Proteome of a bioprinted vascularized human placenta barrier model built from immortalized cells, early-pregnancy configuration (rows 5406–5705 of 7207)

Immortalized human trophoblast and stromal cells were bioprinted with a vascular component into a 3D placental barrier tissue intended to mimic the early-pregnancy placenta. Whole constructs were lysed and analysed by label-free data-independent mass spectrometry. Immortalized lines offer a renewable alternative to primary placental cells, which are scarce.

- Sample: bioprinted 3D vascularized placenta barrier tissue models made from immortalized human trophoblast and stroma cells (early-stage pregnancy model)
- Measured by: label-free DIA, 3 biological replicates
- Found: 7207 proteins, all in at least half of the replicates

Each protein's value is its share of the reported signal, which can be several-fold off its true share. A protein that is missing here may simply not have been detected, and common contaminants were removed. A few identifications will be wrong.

- CCM2 [Q9BSQ5] [4.8 ppm]
- TPX2 [Q9ULW0] [4.8 ppm]
- UBAC1 [Q9BSL1] [4.8 ppm]
- GGA3 [Q9NZ52] [4.8 ppm]
- SNX29 [Q8TEQ0] [4.8 ppm]
- AKAP11 [Q9UKA4] [4.8 ppm]
- IFITM2 [Q01629] [4.8 ppm]
- WRN [Q14191] [4.8 ppm]
- WDFY3 [Q8IZQ1] [4.8 ppm]
- RAB27B [O00194] [4.8 ppm]
- PNPLA2 [Q96AD5] [4.8 ppm]
- GMEB1 [Q9Y692] [4.8 ppm]
- ARL6IP4 [Q66PJ3] [4.8 ppm]
- ANXA2P2 [A6NMY6] [4.8 ppm, found in 2 of 3]
- FBLN5 [Q9UBX5] [4.8 ppm]
- NUDT14 [O95848] [4.8 ppm]
- POMGNT1 [Q8WZA1] [4.8 ppm]
- PICK1 [Q9NRD5] [4.8 ppm]
- SMG7 [Q92540] [4.8 ppm]
- LRRIQ1 [Q96JM4] [4.8 ppm]
- ESM1 [Q9NQ30] [4.7 ppm]
- KDELR3 [O43731] [4.7 ppm]
- ARL6 [Q9H0F7] [4.7 ppm]
- BNIP3 [Q12983] [4.7 ppm]
- CDA [P32320] [4.7 ppm]
- CDK5RAP1 [Q96SZ6] [4.7 ppm]
- KIF20A [O95235] [4.7 ppm]
- MPG [P29372] [4.7 ppm]
- TUBGCP6 [Q96RT7] [4.7 ppm]
- DHRS11 [Q6UWP2] [4.7 ppm]
- FHIP1B [Q8N612] [4.7 ppm]
- IL17RA [Q96F46] [4.7 ppm]
- SLC25A40 [Q8TBP6] [4.7 ppm]
- LIN28A [Q9H9Z2] [4.7 ppm]
- COL9A1 [P20849] [4.7 ppm]
- CSF2RA [P15509] [4.7 ppm]
- MTMR7 [Q9Y216] [4.7 ppm]
- RCCD1 [A6NED2] [4.7 ppm]
- COL14A1 [Q05707] [4.7 ppm]
- TMEM147 [Q9BVK8] [4.7 ppm]
- MRM3 [Q9HC36] [4.7 ppm]
- PIP4P2 [Q8N4L2] [4.7 ppm]
- OSGEPL1 [Q9H4B0] [4.7 ppm]
- ZFYVE21 [Q9BQ24] [4.6 ppm]
- CASTOR1 [Q8WTX7] [4.6 ppm]
- CHURC1 [Q8WUH1] [4.6 ppm]
- YTHDF1 [Q9BYJ9] [4.6 ppm]
- NFAT5 [O94916] [4.6 ppm]
- LRRC14 [Q15048] [4.6 ppm]
- TTC21B [Q7Z4L5] [4.6 ppm]
- ZDHHC3 [Q9NYG2] [4.6 ppm]
- MTPN [P58546] [4.6 ppm]
- THBD [P07204] [4.6 ppm]
- PIGN [O95427] [4.6 ppm]
- CCNH [P51946] [4.6 ppm]
- PYGM [P11217] [4.6 ppm]
- ST3GAL1 [Q11201] [4.6 ppm]
- TRIM11 [Q96F44] [4.6 ppm]
- SNIP1 [Q8TAD8] [4.6 ppm]
- GAR1 [Q9NY12] [4.6 ppm]
- PNKD [Q8N490] [4.6 ppm]
- RUFY3 [Q7L099] [4.5 ppm]
- FLCN [Q8NFG4] [4.5 ppm]
- DCAF6 [Q58WW2] [4.5 ppm]
- LMBRD2 [Q68DH5] [4.5 ppm]
- MRPL9 [Q9BYD2] [4.5 ppm]
- MINDY3 [Q9H8M7] [4.5 ppm]
- ULBP2 [Q9BZM5] [4.5 ppm]
- KLHL42 [Q9P2K6] [4.5 ppm]
- EIF2AK3 [Q9NZJ5] [4.5 ppm]
- SCYL3 [Q8IZE3] [4.5 ppm]
- POLR3E [Q9NVU0] [4.5 ppm]
- MYCT1 [Q8N699] [4.5 ppm]
- GRAMD2A [Q8IUY3] [4.5 ppm]
- MRPL27 [Q9P0M9] [4.5 ppm]
- PALMD [Q9NP74] [4.5 ppm]
- PRMT7 [Q9NVM4] [4.5 ppm]
- TFB1M [Q8WVM0] [4.5 ppm]
- GRK6 [P43250] [4.5 ppm]
- PDE2A [O00408] [4.4 ppm]
- MKRN2 [Q9H000] [4.4 ppm]
- SPATS2 [Q86XZ4] [4.4 ppm]
- STK11IP [Q8N1F8] [4.4 ppm]
- KIAA0930 [Q6ICG6] [4.4 ppm]
- ARMCX1 [Q9P291] [4.4 ppm]
- MCC [P23508] [4.4 ppm]
- SLC26A2 [P50443] [4.4 ppm]
- SLC30A5 [Q8TAD4] [4.4 ppm]
- GUF1 [Q8N442] [4.4 ppm]
- KIF23 [Q02241] [4.4 ppm]
- POMGNT2 [Q8NAT1] [4.4 ppm]
- CSTF2 [P33240] [4.4 ppm]
- RGS10 [O43665] [4.4 ppm]
- RABL2A [Q9UBK7] [4.4 ppm]
- TJAP1 [Q5JTD0] [4.4 ppm]
- LMTK2 [Q8IWU2] [4.4 ppm]
- CHMP5 [Q9NZZ3] [4.4 ppm]
- STAP2 [Q9UGK3] [4.4 ppm]
- CBX1 [P83916] [4.4 ppm]
- FYN [P06241] [4.4 ppm]
- MICAL3 [Q7RTP6] [4.4 ppm]
- CEP170B [Q9Y4F5] [4.4 ppm]
- THADA [Q6YHU6] [4.4 ppm]
- ALPP [P05187] [4.4 ppm]
- SLC2A6 [Q9UGQ3] [4.3 ppm]
- EXT1 [Q16394] [4.3 ppm]
- HAX1 [O00165] [4.3 ppm]
- KRI1 [Q8N9T8] [4.3 ppm]
- ARHGAP27 [Q6ZUM4] [4.3 ppm]
- SLC52A2 [Q9HAB3] [4.3 ppm, found in 2 of 3]
- TAX1BP3 [O14907] [4.3 ppm]
- TNFRSF6B [O95407] [4.3 ppm]
- DENND1A [Q8TEH3] [4.3 ppm]
- KIF27 [Q86VH2] [4.3 ppm]
- TNFAIP2 [Q03169] [4.3 ppm]
- SLC25A15 [Q9Y619] [4.3 ppm]
- PLPP6 [Q8IY26] [4.3 ppm]
- GDAP2 [Q9NXN4] [4.3 ppm]
- TTN [Q8WZ42] [4.3 ppm]
- OIT3 [Q8WWZ8] [4.3 ppm]
- CDC45 [O75419] [4.3 ppm]
- GGT1 [P19440] [4.3 ppm]
- HDAC7 [Q8WUI4] [4.3 ppm]
- HPSE [Q9Y251] [4.3 ppm]
- TAPT1 [Q6NXT6] [4.3 ppm]
- TMEM168 [Q9H0V1] [4.3 ppm]
- PLEKHA2 [Q9HB19] [4.3 ppm]
- RTKN [Q9BST9] [4.3 ppm]
- NFKBIB [Q15653] [4.3 ppm]
- NOTCH3 [Q9UM47] [4.3 ppm]
- EMC10 [Q5UCC4] [4.3 ppm]
- UTP3 [Q9NQZ2] [4.3 ppm]
- SON [P18583] [4.2 ppm]
- TNFAIP8L3 [Q5GJ75] [4.2 ppm]
- ZDHHC17 [Q8IUH5] [4.2 ppm]
- PKMYT1 [Q99640] [4.2 ppm]
- LSM1 [O15116] [4.2 ppm]
- NRF1 [Q16656] [4.2 ppm]
- RAB28 [P51157] [4.2 ppm]
- FTL [P02792] [4.2 ppm]
- SLC20A2 [Q08357] [4.2 ppm]
- PDE6D [O43924] [4.2 ppm]
- PIAS1 [O75925] [4.2 ppm]
- IL10RB [Q08334] [4.2 ppm]
- AKAP8 [O43823] [4.2 ppm]
- RPS6KC1 [Q96S38] [4.2 ppm]
- NHERF2 [Q15599] [4.2 ppm]
- HEG1 [Q9ULI3] [4.2 ppm]
- ENTPD4 [Q9Y227] [4.2 ppm]
- FAM118B [Q9BPY3] [4.2 ppm]
- DYRK1A [Q13627] [4.2 ppm]
- CGAS [Q8N884] [4.2 ppm]
- DOCK10 [Q96BY6] [4.2 ppm]
- NAA40 [Q86UY6] [4.2 ppm]
- SPHK1 [Q9NYA1] [4.1 ppm]
- ARHGAP26 [Q9UNA1] [4.1 ppm]
- TMUB2 [Q71RG4] [4.1 ppm]
- AP4M1 [O00189] [4.1 ppm]
- PYCR3 [Q53H96] [4.1 ppm]
- LIPG [Q9Y5X9] [4.1 ppm]
- IGF2 [P01344] [4.1 ppm]
- SCAP [Q12770] [4.1 ppm]
- MRPL43 [Q8N983] [4.1 ppm]
- SMAD3 [P84022] [4.1 ppm]
- TLCD3A [Q8TBR7] [4.1 ppm]
- PPAN [Q9NQ55] [4.1 ppm]
- SMAD1 [Q15797] [4.1 ppm]
- RAB1C [Q92928] [4.1 ppm]
- FNBP4 [Q8N3X1] [4.1 ppm]
- EDRF1 [Q3B7T1] [4.1 ppm]
- C2CD2 [Q9Y426] [4.1 ppm]
- RNF7 [Q9UBF6] [4.1 ppm]
- RAD18 [Q9NS91] [4.1 ppm]
- CDC20 [Q12834] [4.1 ppm]
- S100A8 [P05109] [4.1 ppm]
- RALGPS2 [Q86X27] [4.1 ppm]
- TSC22D4 [Q9Y3Q8] [4.1 ppm]
- FDX1 [P10109] [4.1 ppm]
- UBXN1 [Q04323] [4.1 ppm]
- SIRT1 [Q96EB6] [4.1 ppm]
- PAXIP1 [Q6ZW49] [4.1 ppm]
- NHEJ1 [Q9H9Q4] [4 ppm]
- DTNA [Q9Y4J8] [4 ppm]
- C11orf54 [Q9H0W9] [4 ppm]
- TNFAIP1 [Q13829] [4 ppm]
- PPP1R3G [B7ZBB8] [4 ppm]
- HLTF [Q14527] [4 ppm]
- STXBP6 [Q8NFX7] [4 ppm]
- FIP1L1 [Q6UN15] [4 ppm]
- RIC1 [Q4ADV7] [4 ppm]
- PRUNE1 [Q86TP1] [4 ppm]
- DPY19L4 [Q7Z388] [4 ppm]
- ZNF451 [Q9Y4E5] [4 ppm]
- RAB2B [Q8WUD1] [4 ppm]
- BAG4 [O95429] [4 ppm, found in 2 of 3]
- GOLGA1 [Q92805] [4 ppm]
- CD200 [P41217] [4 ppm]
- NRBP2 [Q9NSY0] [4 ppm]
- COMMD1 [Q8N668] [4 ppm]
- ARHGAP31 [Q2M1Z3] [4 ppm]
- SELENON [Q9NZV5] [4 ppm]
- ZNF148 [Q9UQR1] [4 ppm]
- BTBD2 [Q9BX70] [4 ppm]
- GRAMD2B [Q96HH9] [4 ppm]
- PDCD1LG2 [Q9BQ51] [4 ppm]
- ITGA4 [P13612] [4 ppm]
- SNUPN [O95149] [4 ppm]
- KLHL4 [Q9C0H6] [4 ppm]
- NCAPH2 [Q6IBW4] [4 ppm]
- CCDC167 [Q9P0B6] [4 ppm]
- ARFIP2 [P53365] [3.9 ppm]
- TMA16 [Q96EY4] [3.9 ppm]
- NIPSNAP3A [Q9UFN0] [3.9 ppm]
- TRMT10A [Q8TBZ6] [3.9 ppm]
- WDR59 [Q6PJI9] [3.9 ppm]
- USP40 [Q9NVE5] [3.9 ppm]
- SEMA6B [Q9H3T3] [3.9 ppm]
- RPAIN [Q86UA6] [3.9 ppm]
- SULT1A4 [P0DMN0] [3.9 ppm]
- DOCK11 [Q5JSL3] [3.9 ppm]
- ZCCHC17 [Q9NP64] [3.9 ppm]
- KCT2 [Q8NC54] [3.9 ppm]
- PDZD8 [Q8NEN9] [3.9 ppm]
- EMP3 [P54852] [3.9 ppm]
- PPP1R12C [Q9BZL4] [3.9 ppm]
- AXL [P30530] [3.9 ppm]
- ACKR2 [O00590] [3.9 ppm]
- ITPKB [P27987] [3.9 ppm]
- MINDY2 [Q8NBR6] [3.9 ppm]
- MT-ATP8 [P03928] [3.9 ppm]
- CHMP1B [Q7LBR1] [3.9 ppm]
- PPM1H [Q9ULR3] [3.9 ppm]
- ACYP2 [P14621] [3.9 ppm]
- CCR1 [P32246] [3.9 ppm]
- ARNT [P27540] [3.9 ppm]
- IFT81 [Q8WYA0] [3.8 ppm]
- OPLAH [O14841] [3.8 ppm]
- NOTCH2 [Q04721] [3.8 ppm]
- TUBB1 [Q9H4B7] [3.8 ppm]
- PLPP1 [O14494] [3.8 ppm]
- HIKESHI [Q53FT3] [3.8 ppm]
- SLC35B1 [P78383] [3.8 ppm]
- TTC4 [O95801] [3.8 ppm]
- AKAP10 [O43572] [3.8 ppm]
- ANP32D [O95626] [3.8 ppm, found in 2 of 3]
- NDOR1 [Q9UHB4] [3.8 ppm]
- HIC2 [Q96JB3] [3.8 ppm]
- PPIL2 [Q13356] [3.8 ppm]
- SF3B5 [Q9BWJ5] [3.8 ppm]
- DDX59 [Q5T1V6] [3.8 ppm]
- ICOSLG [O75144] [3.8 ppm]
- EVI5 [O60447] [3.8 ppm]
- VWA1 [Q6PCB0] [3.8 ppm]
- MON1B [Q7L1V2] [3.8 ppm]
- CIT [O14578] [3.8 ppm]
- D2HGDH [Q8N465] [3.8 ppm]
- HSP90AB2P [Q58FF8] [3.8 ppm]
- STX11 [O75558] [3.8 ppm]
- CLMP [Q9H6B4] [3.8 ppm]
- MTMR10 [Q9NXD2] [3.8 ppm]
- HLCS [P50747] [3.8 ppm]
- CRELD2 [Q6UXH1] [3.8 ppm]
- ECT2 [Q9H8V3] [3.8 ppm]
- RREB1 [Q92766] [3.8 ppm]
- ARL15 [Q9NXU5] [3.8 ppm]
- HYCC2 [Q8IXS8] [3.8 ppm]
- PABPC1L [Q4VXU2] [3.8 ppm]
- YPEL5 [P62699] [3.8 ppm]
- SP100 [P23497] [3.7 ppm]
- SLC18A3 [Q16572] [3.7 ppm]
- CNTNAP3B [Q96NU0] [3.7 ppm]
- RASGRF2 [O14827] [3.7 ppm]
- SLIRP [Q9GZT3] [3.7 ppm]
- KCTD10 [Q9H3F6] [3.7 ppm]
- DNAJB2 [P25686] [3.7 ppm]
- EPM2AIP1 [Q7L775] [3.7 ppm]
- VARS2 [Q5ST30] [3.7 ppm]
- EEF1AKMT2 [Q5JPI9] [3.7 ppm]
- KDM4B [O94953] [3.7 ppm]
- PATJ [Q8NI35] [3.7 ppm]
- PNPO [Q9NVS9] [3.7 ppm]
- ZFYVE26 [Q68DK2] [3.7 ppm]
- ALS2CL [Q60I27] [3.7 ppm]
- NSUN6 [Q8TEA1] [3.7 ppm]
- KLHL36 [Q8N4N3] [3.7 ppm]
- RBMS2 [Q15434] [3.7 ppm]
- TSEN54 [Q7Z6J9] [3.7 ppm]
- PAG1 [Q9NWQ8] [3.7 ppm]
- TPK1 [Q9H3S4] [3.7 ppm]
- CARD16 [Q5EG05] [3.7 ppm]
- GABPB1 [Q06547] [3.7 ppm, found in 2 of 3]
- RAD54L2 [Q9Y4B4] [3.6 ppm]
- SNTB1 [Q13884] [3.6 ppm]
- CKS1B [P61024] [3.6 ppm]
- GIPC2 [Q8TF65] [3.6 ppm]
- GASK1B [Q6UWH4] [3.6 ppm]
- AJUBA [Q96IF1] [3.6 ppm]
- NSD3 [Q9BZ95] [3.6 ppm]
- IP6K1 [Q92551] [3.6 ppm]
- WDR45B [Q5MNZ6] [3.6 ppm]